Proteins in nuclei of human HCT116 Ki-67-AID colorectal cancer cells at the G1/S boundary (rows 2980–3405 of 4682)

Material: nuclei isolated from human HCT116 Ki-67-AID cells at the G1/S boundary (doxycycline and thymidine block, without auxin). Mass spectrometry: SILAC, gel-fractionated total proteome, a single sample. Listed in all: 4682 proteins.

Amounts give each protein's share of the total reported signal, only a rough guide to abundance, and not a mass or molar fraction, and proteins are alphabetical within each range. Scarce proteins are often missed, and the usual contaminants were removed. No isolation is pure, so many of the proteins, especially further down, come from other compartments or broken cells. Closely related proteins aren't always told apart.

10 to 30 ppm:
• AARSD1
• ABHD14B
• ABHD3
• ABI1
• ACBD5
• AFG2B
• AKAP17A
• AKR7A2
• ALG11
• ALG8
• ALKBH7
• ANKRD17
• AP1M1
• AP3S1
• APEH
• APLP2
• APTX
• ARHGAP4
• ARHGDIA
• ARHGEF10
• ARL3
• ARL6IP1
• ATAD2B
• ATP6V0C
• ATP9A
• BCL7C/BCL7B/BCL7A
• BIRC6
• BMI1
• BOK
• BRD2
• BRD4
• CAMLG
• CAPN5
• CARS1
• CAVIN3
• CBFB
• CCDC134
• CCZ1/CCZ1B
• CD81
• CD9
• CDCA7L
• CDK8/CDK19
• CENPV
• CFAP20
• CHAMP1
• CHPF
• CHST14
• CLCN7
• CNDP2
• CNOT6L
• COG3
• COMMD4
• COMMD9
• COPG2
• COPS7A
• COX7C
• CPNE1
• CPNE8
• CRTAP
• CSRP1
• CTDNEP1
• CUL4A
• CWF19L1
• CYP2S1
• DCTPP1
• DDX28
• DDX60
• DGAT1
• DGUOK
• DHX34
• DHX57
• DNAJB4
• DNAJC14
• DNAJC5
• DNAJC7
• DNASE2
• DRAP1
• DUT
• EDF1
• EEFSEC
• ELMO2
• ELOVL5
• EMC10
• ENAH
• ENPP1
• ERBB2
• ERGIC2
• ESPN
• EVA1B
• EXT2
• FAHD2A/FAHD2B
• FAM136A
• FBXO2
• FMR1
• GALNS
• GALNT7
• GCAT
• GEMIN5
• GFER
• GFUS
• GHITM
• GIGYF2
• GLA
• GLRX2
• GNAQ
• GNL1
• GNPDA1
• GOLGA3
• GORASP2
• GSK3A
• GSS
• GSTO1
• GUSB
• HDDC2
• HDGF
• HEBP1
• HINT1
• HSPA14
• HYPK
• IDI1
• IFIT5
• INO80
• INTS14
• ISOC1
• IST1
• IWS1
• KDM3A
• KIFBP
• LAMB1
• LANCL2
• LLGL1
• LRRC40
• LRRC8D
• LSM12
• LSM4
• MAFF
• MAPK3
• MARCHF6
• MCRS1
• MED21
• MED8
• MET
• MFN1
• MICU1
• MLLT1
• MMS19
• MMS22L
• MOB4
• MORC2
• MOSPD2
• MRPL35
• MRPL55
• MRPS21
• MT-CO1
• MTARC1
• MTARC2
• MTG1
• MYCBP2
• MYL9
• MYO5C
• NAA20
• NCBP2
• NDUFB1
• NDUFB6
• NENF
• NIPA1
• NMNAT1
• NOL8
• NOTCH2
• NR2C2
• NR2F6
• NSL1
• NSMCE3
• NSMCE4A
• NT5C
• NUDT8
• NUDT9
• OPA3
• OTUD6B
• OXSR1
• PAIP1
• PARP2
• PARP9
• PCYT1B/PCYT1A
• PDCL3
• PDHX
• PDXK
• PELO
• PFKM
• PHF3
• PITPNB
• POFUT2
• POMGNT1
• POMP
• POU2F1
• PPAT
• PPHLN1
• PPP3CA/PPP3CB
• PQBP1
• PREP
• PREPL
• PRIM2
• PRSS8
• PSMD12
• PTDSS2
• PTMA
• PTPN23
• PTPRG
• PXMP2
• PXMP4
• QRICH1
• RAB12
• RAB23
• RAB25
• RAB27B
• RAB38
• RAB3D
• RAC2
• RBM4B
• RCC1L
• RCOR1
• RETREG2
• RICTOR
• RMC1
• RNASET2
• RNPEP
• RPIA
• RPL34
• RPP40
• RSAD1
• S100A6
• SAE1
• SAMHD1
• SBDS
• SCAI
• SCAMP4
• SCD5
• SCRN1
• SCYL2
• SDSL
• SEL1L3
• SERPINB1
• SF3B4
• SFXN2
• SFXN4
• SH3KBP1
• SIGIRR
• SIN3B
• SIPA1
• SLC12A9
• SLC25A51/SLC25A52
• SLC38A10
• SMARCAD1
• SNAP29
• SNX12
• SP110
• SPATS2L
• SPCS1
• SPECC1
• SPTBN2
• SSU72
• STAM
• STAMBPL1
• STAU1
• STRIP1
• STX16
• SUGT1
• SWAP70
• TAPBP
• TBCA
• TIGAR
• TIMM21
• TIMM8B
• TIMP1
• TK2
• TMEM131
• TMEM147
• TMEM14C
• TMEM160
• TMEM259
• TMEM38B
• TMEM63B
• TMUB1
• TMX3
• TNFAIP2
• TOE1
• TOP3A
• TOR1A
• TOR1AIP2
• TRIM47
• TRIP6
• TRMT1
• TTI1
• TWNK
• UAP1
• UBE2N/UBE2NL
• UBE2V1
• UBE4A
• UGP2
• UQCC1
• UQCC3
• UQCR10
• USP30
• UTP23
• VAMP3
• VARS2
• VPS18
• VPS37B
• VPS39
• VPS4B
• VPS50
• VPS53
• VPS72
• VRK2
• VTA1
• WDR33
• WDR55
• WRN
• XPNPEP1
• YBX3
• YRDC
• ZBTB20
• ZCCHC9
• ZNF384

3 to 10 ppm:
• ADK
• AIP
• ALG6
• ARHGAP12
• ARHGEF12
• ARID1B
• ATP11B
• ATRN
• B3GALT6
• BIN3
• BLM
• C2orf49
• CACNB2
• CCDC167
• CLCN3
• CMPK1
• COX5B
• CREM/ATF1
• CWC27
• DMAC2
• DNAJC2
• EDEM3
• EML2
• EPB41L5
• ERLEC1
• ESF1
• EWSR1
• GNL3L
• GTF2F2
• HELZ
• HINT3
• HTATSF1
• IL18
• IMPA1
• INO80C
• KAT6A
• KIF13B
• KLK6
• KYAT3
• LEO1
• MAP2K2
• METTL13
• MGRN1
• MICB
• MON1A
• MTERF3
• MTMR2
• MTMR6
• NAMPT
• NAT14
• NCBP3
• NEPRO
• NHSL3
• NPC2
• PAK6
• PBXIP1
• PCF11
• PEBP1
• PGM2
• PIGL
• POLD1
• PPIG
• PPIL1
• PPP1R16A
• PRKCH
• RAB17
• RAI14
• RAVER2
• RBP1
• RPP14
• RTN2
• SCAMP1
• SEC22A
• SELENOO
• SGF29
• SH3PXD2B
• SLC27A1
• SLC33A1
• SLC35B2
• SLC66A3
• SPEN
• SPRY4
• ST7
• SUB1
• SYTL1
• TAOK3
• TARS2
• THOP1
• TKFC
• TLCD4
• TMEM106B
• TOMM7
• TRIM56
• TRMT5
• UBE2S
• UBP1
• UQCRB
• USE1
• USP9X
• VAMP2
• VBP1
• VPS52